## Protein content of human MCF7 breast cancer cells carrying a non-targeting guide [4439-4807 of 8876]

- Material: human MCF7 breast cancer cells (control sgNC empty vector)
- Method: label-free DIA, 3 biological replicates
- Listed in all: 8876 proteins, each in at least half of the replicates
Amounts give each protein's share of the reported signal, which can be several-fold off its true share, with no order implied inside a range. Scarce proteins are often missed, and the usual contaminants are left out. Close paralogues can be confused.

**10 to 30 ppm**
- AAR2
- ABCA3
- ABCG2
- ACAD8
- ACSL4
- ACSS1
- ACTR5
- AGFG1
- AKR1C3
- ANAPC2
- ANKFY1
- ANKRD40
- APIP
- APP
- APTX
- ARAF
- ARFGEF1
- ARFGEF3
- ARHGAP27
- ARHGEF5
- ARID2
- ASF1A
- ASPHD1
- ATG2B
- ATP13A1
- ATP13A3
- ATP6V1H
- ATR
- B4DLY4 Aconitate hydratase, mitochondrial
- BABAM1
- BCKDHB
- BCL2L1
- BDP1
- BLOC1S1
- BORCS8
- BPHL
- BRD7
- BSPRY
- C1orf43
- CACUL1
- CAMK1D
- CAMKK2
- CAMSAP1
- CASP6
- CBX6
- CCDC117
- CCDC120
- CCDC59
- CCNH
- CCP110
- CDC27
- CDH3
- CDK12
- CENPS
- CEP76
- CHKA
- CHST3
- CLIC3
- CNNM3
- COMMD2
- COQ9
- COX11
- CPPED1
- CRBN
- CROT
- CYBC1
- CYP20A1
- CYP24A1
- DAGLB
- DBNDD1
- DCAF5
- DCUN1D5
- DDAH1
- DENND2D
- DGKA
- DHRS7B
- DHX57
- DIS3
- DLG5
- DLGAP4
- DMAC2
- DNMT3A
- DPH1
- DPY19L4
- DTNBP1
- DVL2
- EEF1AKMT2
- EEF2K
- EHBP1
- EHHADH
- EHMT1
- EIF4G3
- ELL
- ELOA
- ENOSF1
- ENTPD1
- ERAP1
- ERBB3
- ERCC1
- ERCC4
- ERCC6L
- ERGIC2
- ERICH1
- EYA3
- EZH2
- FAM32A
- FAR2
- FARP1
- FARS2
- FAU
- FBXO3
- FCF1
- FCHSD1
- FCSK
- FGFR1OP2
- FNDC3B
- FNTA
- FYTTD1
- GALNT12
- GAN
- GEMIN6
- GOLPH3
- GOSR1
- GPRC5C
- GRAMD4
- GRHL2
- GSKIP
- GSTCD
- GSTZ1
- GTF2A1
- GTF2A2
- GTF2H1
- HDAC3
- HDAC5
- HEATR5B
- HECTD3
- HMG20B
- IFT140
- IFT27
- IMP4
- INO80C
- INTS10
- IQGAP3
- IRAK1
- IRAK4
- IRF3
- IRF5
- ITPRIPL2
- KAT7
- KCTD10
- KCTD18
- KDM5A
- KHK
- KIDINS220
- KIF1C
- KLHL36
- KPNA4
- LAMP2
- LETMD1
- LGALS3
- LONP2
- LRP1
- LRRC8A
- MAN2B2
- MAP2K6
- MAP7D3
- MAPK6
- MARK3
- MARVELD3
- MBD1
- MBTPS1
- MCUB
- MEA1
- MECR
- MED24
- MED9
- MEGF9
- METTL16
- MFF
- MFSD9
- MGAT5
- MINDY3
- MIS12
- MIS18A
- MNX1
- MOCS3
- MORC3
- MPHOSPH10
- MREG
- MRPL27
- MRPS35
- MRS2
- MSTO1
- MTMR1
- MTSS2
- MVB12A
- MYCBP
- MZT2A
- NAXD
- NBAS
- NCAPG
- NDRG4
- NECTIN1
- NFKBIE
- NGLY1
- NMNAT1
- NOTCH2
- NPNT
- NR2F6
- NR3C1
- NRP1
- NSD1
- NSMCE2
- NTAQ1
- NTHL1
- NUF2
- OGFOD2
- OPLAH
- OSBPL10
- OSBPL11
- PAXX
- PCBD2
- PDK1
- PEX1
- PEX3
- PGAP2
- PHYH
- PIEZO1
- PIK3R4
- PIP4K2A
- PLAUR
- PLBD1
- PLEKHA7
- PLEKHB2
- PMS1
- POLA1
- POLE
- POLR2I
- POLR3GL
- POMT2
- PPFIA3
- PPM1B
- PPM1F
- PPOX
- PPP1R13B
- PPP1R15B
- PPP3CB
- PPP4R1
- PREX1
- PRIM2
- PRKAB1
- PRKCA
- PRNP
- PRSS23
- PSK-1
- PTER
- PTGR3
- PXMP2
- PYGO2
- QRICH1
- RAB24
- RAB27A
- RABEP2
- RBBP8NL
- RBKS
- RBM45
- RBMXL1
- RDH14
- REEP4
- REL
- RFWD2
- RNF139
- RNF167
- RNGTT
- RPL26L1
- RPS6KA1
- RPUSD3
- RSBN1
- RTN2
- S100A8
- SCML2
- SDHAF2
- SECISBP2
- SGSM3
- SH3BGRL2
- SHOC2
- SIDT2
- SIN3B
- SLC25A20
- SLC25A29
- SLC25A44
- SLC30A9
- SLMAP
- SMAD1
- SMG1
- SNX9
- SRCAP
- SREK1
- STARD7
- STK4
- STRN4
- SULT1A3/SULT1A4
- SYF2
- SYNRG
- SYTL1
- SYVN1
- TADA2B
- TAF4
- TAF5
- TANC1
- TANGO2
- TANK
- TARBP2
- TASOR
- TBCEL
- TCAF1
- TCEAL3
- TIMM8B
- TMBIM6
- TMEM102
- TMEM106B
- TMEM131L
- TMEM184C
- TMEM70
- TMT1B
- TNRC6B
- TOB2
- TRAPPC10
- TRAPPC12
- TRIM13
- TRIM21
- TSC22D2
- TSC22D3
- TSR3
- TTC13
- TTC39C
- TTPAL
- TUFT1
- TUT1
- TXNRD2
- UBE2Q1
- UBQLN2
- UGT1A6
- USP12
- USP16
- UXT
- VPS13A
- VPS33B
- VPS36
- VPS50
- VPS51
- VPS53
- WASF1
- WDR70
- WDR91
- WIPI2
- YJU2
- ZFC3H1
- ZFTRAF1
- ZGPAT
- ZKSCAN1
- ZNF280C
- ZNF512B
- ZNF787
- ZNF800
- ZNF830
- ZNHIT6
- ZNRF1
- ZSWIM8